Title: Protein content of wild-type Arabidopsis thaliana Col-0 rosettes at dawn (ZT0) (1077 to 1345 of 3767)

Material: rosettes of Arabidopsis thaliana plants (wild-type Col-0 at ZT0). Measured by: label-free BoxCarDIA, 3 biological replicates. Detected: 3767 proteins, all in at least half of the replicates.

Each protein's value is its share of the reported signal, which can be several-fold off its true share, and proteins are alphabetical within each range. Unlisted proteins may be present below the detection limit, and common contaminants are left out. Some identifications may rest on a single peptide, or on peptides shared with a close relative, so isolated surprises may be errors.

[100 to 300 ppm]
• At1g08110 Lactoylglutathione lyase [Q8H0V3]
• At4g18810 NAD(P)-binding Rossmann-fold superfamily protein [AT4G18810]
• At5g16400 Thioredoxin F2, chloroplastic [Q9XFH9]
• ndhK NAD(P)H-quinone oxidoreductase subunit K, chloroplastic [P56756]
• PK Pyridoxal kinase [Q8W1X2]
• RABD2C Ras-related protein RABD2c [Q9SEH3]
• REC2 Protein REDUCED CHLOROPLAST COVERAGE 2 [F4JKH6]

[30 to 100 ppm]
• ABCF1 ABC transporter F family member 1 [Q9FJH6]
• ACLA-3 ATP-citrate synthase alpha chain protein 3 [O80526]
• ACS Acetyl-coenzyme A synthetase, chloroplastic/glyoxysomal [B9DGD6]
• AGD7 ADP-ribosylation factor GTPase-activating protein AGD7 [O80925]
• AHA2 ATPase 2, plasma membrane-type [P19456]
• AIG2B Protein AIG2 B [Q9MBH2]
• AIM1 Peroxisomal fatty acid beta-oxidation multifunctional protein AIM1 [Q9ZPI6]
• AKHSDH1 Bifunctional aspartokinase/homoserine dehydrogenase 1, chloroplastic [Q9SA18]
• AKR2A Ankyrin repeat domain-containing protein 2A [Q9SAR5]
• ALDH2C4 Aldehyde dehydrogenase family 2 member C4 [Q56YU0]
• ALPHAC-AD AP-2 complex subunit alpha-2 [Q8LPK4]
• ANN4 Annexin D4 [Q9ZVJ6]
• APG GDSL esterase/lipase APG [Q9LU14]
• APM1 Aminopeptidase M1 [Q8VZH2]
• APXT L-ascorbate peroxidase T, chloroplastic [Q42593]
• ARASP2/ARASP Probable membrane metalloprotease ARASP2, chloroplastic [O23053]
• ARPN Basic blue protein [Q8LG89]
• AT1G01800 NAD(P)-binding Rossmann-fold superfamily protein
• AT1G03230.1 Eukaryotic aspartyl protease family protein
• AT1G04170 eukaryotic translation initiation factor 2 gamma subunit
• At1g07440 Tropinone reductase homolog At1g07440 [P0DKI3]
• At1g10510 RNI-like superfamily protein [AT1G10510]
• At1g15730 Cobalamin biosynthesis CobW-like protein [AT1G15730]
• At1g18060 microbial collagenase [AT1G18060]
• AT1G18070 Translation elongation factor EF1A/initiation factor IF2gamma family protein
• At1g21680 DPP6 N-terminal domain-like protein [AT1G21680]
• At1g26740 Ribosomal L32p protein family [AT1G26740]
• AT1G29250.1 Alba DNA/RNA-binding protein
• AT1G33490 E3 ubiquitin-protein ligase
• At1g33810 zinc finger/BTB domain protein [AT1G33810]
• AT1G51400.1 Photosystem II 5 kD protein
• At1g54500 Rubredoxin-like superfamily protein [AT1G54500]
• At1g56110 NOP56-like pre RNA processing ribonucleoprotein [AT1G56110]
• At1g56580 plant/protein (Protein of unknown function%2C DUF538) [AT1G56580]
• At1g58270 TRAF-like family protein [AT1G58270]
• At1g64650 Major facilitator superfamily protein [AT1G64650]
• At1g68400 Probable leucine-rich repeat receptor-like protein kinase At1g68400 [Q9M9C5]
• At1g72550 Phenylalanine--tRNA ligase beta subunit, cytoplasmic [Q9SGE9]
• AT1G73110 P-loop containing nucleoside triphosphate hydrolases superfamily protein
• At1g73230 Nascent polypeptide-associated complex subunit beta [Q9CAT7]
• AT1G74910.1 ADP-glucose pyrophosphorylase family protein
• At1g75280 Isoflavone reductase homolog P3 [P52577]
• At2g14880 SWIB/MDM2 domain superfamily protein [AT2G14880]
• At2g18110 Elongation factor 1-delta 2 [Q9SI20]
• At2g20690 lumazine-binding family protein [AT2G20690]
• At2g22230 Thioesterase superfamily protein [AT2G22230]
• AT2G34040 Apoptosis inhibitory protein 5 (API5)
• At2g34160 Uncharacterized protein At2g34160 [O22969]
• AT2G37620.1 actin 1
• At2g42770 Peroxisomal membrane 22 kDa (Mpv17/PMP22) family protein [AT2G42770]
• At2g43945 Cysteine sulfinate desulfinase/cysteine desulfurase and related enzymes [AT2G43945]
• At2g44920 Thylakoid lumenal 15 kDa protein 1, chloroplastic [O22160]
• At2g45060 alanine-tRNA ligase [AT2G45060]
• At2g47710 Adenine nucleotide alpha hydrolases-like superfamily protein [AT2G47710]
• At3g02200 Proteasome component (PCI) domain protein [AT3G02200]
• At3g03920 Putative H/ACA ribonucleoprotein complex subunit 1-like protein 1 [Q8VZT0]
• At3g05900 neurofilament protein-like protein [AT3G05900]
• At3g24170 Glutathione reductase, cytosolic [P48641]
• At3g25545 trigger factor [AT3G25545]
• AT3G28290.1 transmembrane protein%2C putative (DUF677)
• At3g51140 DnaJ (DUF3353) [AT3G51140]
• AT3G53560 Tetratricopeptide repeat (TPR)-like superfamily protein
• At3g62120 Proline--tRNA ligase, cytoplasmic [Q9M1R2]
• At3g62360 Carbohydrate-binding-like fold [AT3G62360]
• At4g01897 dihydroorotate dehydrogenase [AT4G01897]
• At4g10300 RmlC-like cupins superfamily protein [AT4G10300]
• AT4G14420.1 HR-like lesion-inducing protein-like protein
• AT4G20760.1 NAD(P)-binding Rossmann-fold superfamily protein
• At4g22670 FAM10 family protein At4g22670 [Q93YR3]
• At4g22690 cytochrome P450%2C family 706%2C subfamily A%2C polypeptide 1 [AT4G22690]
• At4g25900 Galactose mutarotase-like superfamily protein [AT4G25900]
• At4g29670 Thioredoxin-like 2-2, chloroplastic [Q8LCT3]
• At4g29680 Alkaline-phosphatase-like family protein [AT4G29680]
• At4g31530 NAD(P)-binding Rossmann-fold superfamily protein [AT4G31530]
• At4g33760 Aspartate--tRNA ligase, chloroplastic/mitochondrial [F4JJT9]
• At4g34150 Calcium-dependent lipid-binding (CaLB domain) family protein [AT4G34150]
• At4g34950 Major facilitator superfamily protein [AT4G34950]
• At5g01750 Protein LURP-one-related 15 [Q9LZX1]
• At5g02940 Putative ion channel POLLUX-like 1 [Q8VZM7]
• At5g03900 Uncharacterized protein At5g03900, chloroplastic [Q8GW20]
• At5g06060 Tropinone reductase homolog At5g06060 [Q9LHT0]
• AT5G08570.1 Pyruvate kinase family protein
• AT5G13420.1 Aldolase-type TIM barrel family protein
• At5g19140 aluminum induced protein with YGL and LRDR motifs [AT5G19140]
• At5g19370 Rhodanese-like/PpiC domain-containing protein 12, chloroplastic [Q93WI0]
• At5g19440 NAD(P)-binding Rossmann-fold superfamily protein [AT5G19440]
• AT5G25754 RNA polymerase I-associated factor PAF67
• At5g26710 Glutamate--tRNA ligase, cytoplasmic [O82462]
• AT5G27560 DUF1995 domain protein%2C putative (DUF1995)
• At5g42100 Glucan endo-1,3-beta-glucosidase 10 [Q9FHX5]
• At5g43830 aluminum induced protein with YGL and LRDR motifs [AT5G43830]
• At5g47030 ATP synthase subunit delta', mitochondrial [Q96252]
• AT5G48790 LOW PSII ACCUMULATION protein (DUF1995)
• AT5G54750 Transport protein particle (TRAPP) component
• At5g56260 Putative 4-hydroxy-4-methyl-2-oxoglutarate aldolase 3 [Q9FH13]
• At5g65750 2-oxoglutarate dehydrogenase%2C E1 component [AT5G65750]
• atpH ATP synthase subunit c, chloroplastic [P56760]
• BFRUCT3 Acid beta-fructofuranosidase 3, vacuolar [Q43348]
• BTR1 Protein BTR1 [Q9LZ82]
• BXL7 Probable beta-D-xylosidase 7 [Q9SGZ5]
• CAM7/CAM6 Calmodulin-7 [P59220]
• CBR2 NADH-cytochrome b5 reductase-like protein [P83291]
• CBSX3 CBS domain-containing protein CBSX3, mitochondrial [Q9LEV3]
• CCS Copper chaperone for superoxide dismutase, chloroplastic/cytosolic [Q9LD47]
• CCT1 T-complex protein 1 subunit alpha [P28769]
• CCT5 T-complex protein 1 subunit epsilon [O04450]
• CGR2 Probable pectin methylesterase CGR2 [Q9M2Y6]
• CLPT1 ATP-dependent Clp protease ATP-binding subunit CLPT1, chloroplastic [Q93WL3]
• CPSF73-I Cleavage and polyadenylation specificity factor subunit 3-I [Q9C952]
• CYP18-3 Peptidyl-prolyl cis-trans isomerase CYP18-3 [P34790]
• CYP20-1 Peptidyl-prolyl cis-trans isomerase CYP20-1 [Q9SP02]
• CYP37 Peptidyl-prolyl cis-trans isomerase CYP37, chloroplastic [P82869]
• CYP97B3 Cytochrome P450 97B3, chloroplastic [O23365]
• CYT1 Mannose-1-phosphate guanylyltransferase 1 [O22287]
• DPE1 4-alpha-glucanotransferase DPE1, chloroplastic/amyloplastic [Q9LV91]
• DRP2B Dynamin-2B [Q9LQ55]
• ECR Very-long-chain enoyl-CoA reductase [Q9M2U2]
• EGY2 Probable zinc metalloprotease EGY2, chloroplastic [Q9FFK3]
• EIF(ISO)4G1 Eukaryotic translation initiation factor isoform 4G-1 [Q93ZT6]
• EMB2247 Valine--tRNA ligase, chloroplastic/mitochondrial 2 [F4KE63]
• ERD7 Protein EARLY-RESPONSIVE TO DEHYDRATION 7, chloroplastic [O48832]
• FAD6 Omega-6 fatty acid desaturase, chloroplastic [P46312]
• FAX2 Protein FATTY ACID EXPORT 2, chloroplastic [Q94A32]
• FPS1 Farnesyl pyrophosphate synthase 1, mitochondrial [Q09152]
• FRO1 NADH dehydrogenase [ubiquinone] iron-sulfur protein 4, mitochondrial [Q9FJW4]
• FTRC Ferredoxin-thioredoxin reductase catalytic chain, chloroplastic [Q9SJ89]
• FTSZ2-2 Cell division protein FtsZ homolog 2-2, chloroplastic [Q9LXJ0]
• FYPP3 Phytochrome-associated serine/threonine-protein phosphatase 3 [Q9LHE7]
• G6PD1 Glucose-6-phosphate 1-dehydrogenase 1, chloroplastic [Q43727]
• GAL1 Galactokinase [Q9SEE5]
• GAPC1 Glyceraldehyde-3-phosphate dehydrogenase GAPC1, cytosolic [P25858]
• GASA1 Gibberellin-regulated protein 1 [P46689]
• GASA14 Gibberellin-regulated protein 14 [Q9LFR3]
• GATB Glutamyl-tRNA(Gln) amidotransferase subunit B, chloroplastic/mitochondrial [Q9FV81]
• GC1 Epimerase family protein SDR39U1 homolog, chloroplastic [Q9SJU9]
• GDI2 Guanosine nucleotide diphosphate dissociation inhibitor 2 [O24653]
• GDPDL4 Glycerophosphodiester phosphodiesterase GDPDL4 [Q9FJ62]
• GLL23 Inactive GDSL esterase/lipase-like protein 23 [Q8W4H8]
• GLN1-1 Glutamine synthetase cytosolic isozyme 1-1 [Q56WN1]
• GLY3 Persulfide dioxygenase ETHE1 homolog, mitochondrial [Q9C8L4]
• GRF3 14-3-3-like protein GF14 psi [P42644]
• GRXS16 Bifunctional monothiol glutaredoxin-S16, chloroplastic [Q8H7F6]
• GSA1 Glutamate-1-semialdehyde 2,1-aminomutase 1, chloroplastic [P42799]
• GSL-OH Probable 2-oxoacid dependent dioxygenase [Q9SKK4]
• GSTF6 Glutathione S-transferase F6 [P42760]
• GSTL2 Glutathione S-transferase L2, chloroplastic [Q9M2W2]
• GSTU17 Glutathione S-transferase U17 [Q9FUS8]
• HISN8 Histidinol dehydrogenase, chloroplastic [Q9C5U8]
• HMGS Hydroxymethylglutaryl-CoA synthase [P54873]
• HSP70-17 Heat shock 70 kDa protein 17 [F4JMJ1]
• HSP70-2 Heat shock 70 kDa protein 2 [P22954]
• HTR2/At1g13370/MGH3/… Histone H3.1 [P59226]
• HXK1 Hexokinase-1 [Q42525]
• IDH5 Isocitrate dehydrogenase [NAD] catalytic subunit 5, mitochondrial [Q945K7]
• IMPA1 Importin subunit alpha-1 [Q96321]
• ISPH 4-hydroxy-3-methylbut-2-enyl diphosphate reductase, chloroplastic [Q94B35]
• KPNB1 Importin subunit beta-1 [Q9FJD4]
• LACS4 Long chain acyl-CoA synthetase 4 [Q9T0A0]
• LACS9 Long chain acyl-CoA synthetase 9, chloroplastic [Q9CAP8]
• LHCA6 Photosystem I chlorophyll a/b-binding protein 6, chloroplastic [Q8LCQ4]
• LLP Lectin-like protein [Q9LZF5]
• LPA1 Protein LOW PSII ACCUMULATION 1, chloroplastic [Q9SRY4]
• LPCAT1/LPCAT2 Lysophospholipid acyltransferase 1 [F4IDU4]
• LSM5 Sm-like protein LSM5 [Q9FKB0]
• LTL1 GDSL esterase/lipase LTL1 [Q9M8Y5]
• MAM1 Methylthioalkylmalate synthase 1, chloroplastic [Q9FG67]
• MBP1 Myrosinase-binding protein 1 [Q9SAV0]
• MDAR4 Monodehydroascorbate reductase 4, peroxisomal [Q9LK94]
• MFL1 Protein MITOFERRINLIKE 1, chloroplastic [Q9FHX2]
• MMT1 Methionine S-methyltransferase [Q9LTB2]
• ndhS NAD(P)H-quinone oxidoreductase subunit S, chloroplastic [Q9T0A4]
• ndhU NAD(P)H-quinone oxidoreductase subunit U, chloroplastic [Q84VQ4]
• NHL3 NDR1/HIN1-like protein 3 [Q9FNH6]
• NQR NADPH:quinone oxidoreductase [Q9LK88]
• NRPB3 DNA-directed RNA polymerases II, IV and V subunit 3 [Q39211]
• NRS/ER Bifunctional dTDP-4-dehydrorhamnose 3,5-epimerase/dTDP-4-dehydrorhamnose reductase [Q9LQ04]
• NTF2 Nuclear transport factor 2 [Q9FME2]
• NTF2A Nuclear transport factor 2A [Q9FZK4]
• OMT1 Flavone 3'-O-methyltransferase 1 [Q9FK25]
• OVA3 Glutamate--tRNA ligase, chloroplastic/mitochondrial [Q9FEA2]
• P23-1 Co-chaperone protein p23-1 [Q8L7U4]
• PAB4 Polyadenylate-binding protein 4 [O22173]
• PAB8 Polyadenylate-binding protein 8 [Q9FXA2]
• PAE2 Proteasome subunit alpha type-5-B [Q42134]
• PAS2 Very-long-chain (3R)-3-hydroxyacyl-CoA dehydratase PASTICCINO 2 [Q8VZB2]
• PAT1 Anthranilate phosphoribosyltransferase, chloroplastic [Q02166]
• PBE1 Proteasome subunit beta type-5-A [O23717]
• PCS1 Glutathione gamma-glutamylcysteinyltransferase 1 [Q9S7Z3]
• PDF1B Peptide deformylase 1B, chloroplastic/mitochondrial [Q9FUZ2]
• PDIL1-4 Protein disulfide isomerase-like 1-4 [Q9FF55]
• PFP-ALPHA1 Pyrophosphate--fructose 6-phosphate 1-phosphotransferase subunit alpha 1 [Q9SYP2]
• PHOS34 Universal stress protein PHOS34 [Q8L4N1]
• PIN1 Peptidyl-prolyl cis-trans isomerase Pin1 [Q9SL42]
• PIP Proline iminopeptidase [P93732]
• PNP1 Polyribonucleotide nucleotidyltransferase 1, chloroplastic [Q8GZQ3]
• PNSL4 Photosynthetic NDH subunit of lumenal location 4, chloroplastic [Q9SCY3]
• PNSL5 Photosynthetic NDH subunit of lumenal location 5, chloroplastic [Q9ASS6]
• PP2A2/PP2A1 Serine/threonine-protein phosphatase PP2A-2 catalytic subunit [Q07098]
• PPD5 PsbP domain-containing protein 5, chloroplastic [P82715]
• PSAT2 Phosphoserine aminotransferase 2, chloroplastic [Q9SHP0]
• PSBT Photosystem II 5 kDa protein, chloroplastic [Q39195]
• PYRB Aspartate carbamoyltransferase, chloroplastic [P49077]
• RABB1B Ras-related protein RABB1b [Q38922]
• RABC1 Ras-related protein RABC1 [O23657]
• RBG2 Glycine-rich RNA-binding protein 2, mitochondrial [Q9SVM8]
• RIBA1 Bifunctional riboflavin biosynthesis protein RIBA 1, chloroplastic [P47924]
• RNJ Ribonuclease J [Q84W56]
• RPL13 Large ribosomal subunit protein uL13c [Q9SYL9]
• RPL13D Large ribosomal subunit protein eL13x [Q9FF90]
• RPL27B Large ribosomal subunit protein eL27y [Q8LCL3]
• RPL35AB Large ribosomal subunit protein eL33z [Q9FZH0]
• RPL35D Large ribosomal subunit protein uL29w [Q9LZ41]
• RPN10 26S proteasome non-ATPase regulatory subunit 4 homolog [P55034]
• RPN12A 26S proteasome non-ATPase regulatory subunit 8 homolog A [Q9SGW3]
• RPN2A 26S proteasome non-ATPase regulatory subunit 1 homolog A [O48844]
• RPN5A 26S proteasome non-ATPase regulatory subunit 12 homolog A [Q9FIB6]
• rpoB DNA-directed RNA polymerase subunit beta [P50546]
• RPS11C Small ribosomal subunit protein uS17x [P42733]
• RPS25E Small ribosomal subunit protein eS25w [Q9T029]
• RPS6A Small ribosomal subunit protein eS6z [O48549]
• RPT1A 26S proteasome regulatory subunit 7 homolog A [Q9SSB5]
• RTNLB1 Reticulon-like protein B1 [Q9SUR3]
• RTNLB3 Reticulon-like protein B3 [Q9SH59]
• SAL1 3'(2'),5'-bisphosphate nucleotidase 1 [Q42546]
• SBP1 Selenium-binding protein 1 [O23264]
• SBT1.7 Subtilisin-like protease SBT1.7 [O65351]
• SDH6 Succinate dehydrogenase subunit 6, mitochondrial [Q941A6]
• SEC1A Berberine bridge enzyme-like 1 [Q9LPC3]
• SEC24A Protein transport protein SEC24 A [Q9SFU0]
• SEC31B Protein transport protein SEC31 homolog B [Q8L611]
• SFR2 Galactolipid galactosyltransferase SFR2, chloroplastic [Q93Y07]
• SHM3 Serine hydroxymethyltransferase 3, chloroplastic [Q94JQ3]
• SPDSYN2 Spermidine synthase 2 [O48661]
• SPP2 Probable sucrose-phosphatase 2 [Q9SJ66]
• SS1 Starch synthase 1, chloroplastic/amyloplastic [Q9FNF2]
• SSU2 3-isopropylmalate dehydratase small subunit 2 [Q9ZW84]
• STL2P SEC12-like protein 2 [Q39221]
• STR1 Thiosulfate/3-mercaptopyruvate sulfurtransferase 1, mitochondrial [O64530]
• SYP71 Syntaxin-71 [Q9SF29]
• TIC22 Protein TIC 22, chloroplastic [Q9SZB2]
• TIF3I1 Eukaryotic translation initiation factor 3 subunit I [Q38884]
• TIF4A-3 Eukaryotic initiation factor 4A-3 [Q9CAI7]
• TIP1-1 Aquaporin TIP1-1 [P25818]
• TMN2 Transmembrane 9 superfamily member 2 [Q940S0]
• TOM40-1 Mitochondrial import receptor subunit TOM40-1 [Q9LHE5]
• TPC1 Two pore calcium channel protein 1 [Q94KI8]
• TPL Protein TOPLESS [Q94AI7]
• TPP2 Tripeptidyl-peptidase 2 [F4JVN6]
• TUBB4 Tubulin beta-4 chain [P24636]
• TWN2 Valine--tRNA ligase, mitochondrial 1 [P93736]
• UEV1D Ubiquitin-conjugating enzyme E2 variant 1D [Q9SVD7]
• UGP1 UTP--glucose-1-phosphate uridylyltransferase 1 [P57751]
• UGT74B1 UDP-glycosyltransferase 74B1 [O48676]
• UGT78D1 Flavonol-3-O-rhamnosyltransferase [Q9S9P6]
• UGT88A1 UDP-glycosyltransferase 88A1 [Q9LK73]
• VEP1 3-oxo-Delta(4,5)-steroid 5-beta-reductase [Q9STX2]
• VHA-d1 V-type proton ATPase subunit d1 [Q9LJI5]
• VSP2 Vegetative storage protein 2 [O82122]
• XK2 Xylulose kinase 2 [Q949W8]
• XYLA Xylose isomerase [Q9FKK7]
• Y3IP1 Ycf3-interacting protein 1, chloroplastic [Q9LU01]
• ycf3 Photosystem I assembly protein Ycf3 [P61843]